**Lipidome of Bacteroides thetaiotaomicron lacking serine palmitoyltransferase compared with wild type in minimal medium**

Bacteroides thetaiotaomicron, a common gut commensal, is one of the few bacteria that make sphingolipids. The first committed step is the condensation of serine with an acyl-CoA by serine palmitoyltransferase (SPT, encoded by BT_0870) to give 3-ketosphinganine. An in-frame deletion of this gene was compared with wild-type cells, both grown anaerobically for 48 hours in a defined minimal medium with lactose. Lipids were extracted from density-normalized cell pellets and measured by reversed-phase LC-MS in positive mode.

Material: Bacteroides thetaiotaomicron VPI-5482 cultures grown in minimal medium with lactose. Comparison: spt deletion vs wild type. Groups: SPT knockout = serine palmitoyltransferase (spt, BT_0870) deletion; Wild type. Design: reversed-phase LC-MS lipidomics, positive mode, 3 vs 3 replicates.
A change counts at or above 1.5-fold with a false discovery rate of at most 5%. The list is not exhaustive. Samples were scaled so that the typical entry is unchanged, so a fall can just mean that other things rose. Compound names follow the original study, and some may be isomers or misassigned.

Of 99 compounds tested, 17 were higher and 27 lower in “SPT knockout” than in “Wild type”.

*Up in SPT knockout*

| Compound | Factor | Replicates agreeing |
| --- | --- | --- |
| PE 27:0 | 5.5x | 3/3 |
| PE 34:0 | 3.8x | 3/3 |
| MG 22:0 | 3.8x | 3/3 |
| LPE 20:0 | 3.8x | 3/3 |
| MG 16:1 | 3x | 3/3 |
| PE 35:0 | 2.9x | 3/3 |
| PS 30:0 | 2.8x | 3/3 |
| MG 14:0 | 2.4x | 3/3 |
| TG 43:0 | 2.2x | 3/3 |
| MG 18:0 | 2.1x | 3/3 |
| LPC 16:0 | 2x | 3/3 |
| PE 33:0 | 1.8x | 3/3 |
| TG 42:0 | 1.8x | 3/3 |
| Sphingosine | 1.8x | 3/3 |
| TG 49:0 | 1.7x | 3/3 |
| DG 36:0 | 1.7x | 3/3 |
| MG 17:0 | 1.7x | 3/3 |

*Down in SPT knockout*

| Molecule | Factor | Replicates agreeing |
| --- | --- | --- |
| Cer 18:1;O2/18:1 | 35000x | 3/3 |
| Sphinganine iso-C17 | 9900x | 3/3 |
| PE-Cer 35 | 5600x | 3/3 |
| PE-Cer 32 | 2700x | 3/3 |
| 1-Deoxysphinganine iso-C16 | 2100x | 3/3 |
| 1-Deoxysphinganine iso-C17 | 1700x | 3/3 |
| PI-Cer 34 | 630x | 3/3 |
| Cer 18:1;O2/17:1 | 560x | 3/3 |
| Cer 18:1;O2/16:1 | 250x | 3/3 |
| Sphinganine iso-C18 | 170x | 3/3 |
| PI-Cer 35 | 130x | 3/3 |
| Sphinganine iso-C16 | 20x | 3/3 |
| 3-Ketosphinganine iso-C18 | 9.2x | 3/3 |
| Deoxyketosphingosine iso-C17 | 7.2x | 3/3 |
| LPE 18:1 | 6.7x | 3/3 |
| PI-Cer 36 | 6.5x | 3/3 |
| DG 30:2 | 5.7x | 3/3 |
| DG 31:2 | 4.6x | 3/3 |
| DG 30:0 | 4.5x | 3/3 |
| DG 31:0 | 3.7x | 3/3 |
| DG 32:2 | 3.7x | 3/3 |
| PE 30:0 | 2.7x | 3/3 |
| PE 31:0 | 2.6x | 3/3 |
| DG 34:2 | 2.4x | 3/3 |
| DG 34:1 | 1.7x | 3/3 |
| PS 32:0 | 1.6x | 3/3 |

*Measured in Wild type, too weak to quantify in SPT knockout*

| Name | Replicates detected |
| --- | --- |
| Cer 35:0;O2 | 3/3 |

Sphingolipids along the Bacteroides pathway fall sharply in the deletion strain, most by two to four orders of magnitude, from 3-ketosphinganine and sphinganines to ceramides, phosphoethanolamine ceramides, phosphoinositol ceramides and 1-deoxy species, though 3-ketosphinganine and a few others drop less than ten-fold and sphingosine rises slightly; Cer 35:0;O2 was not detected in the mutant. This fits SPT acting at the entry point of the pathway. The smaller shifts in glycerophospholipids and diacylglycerols may reflect membrane remodelling, and many species are annotated by class and mass rather than confirmed with standards.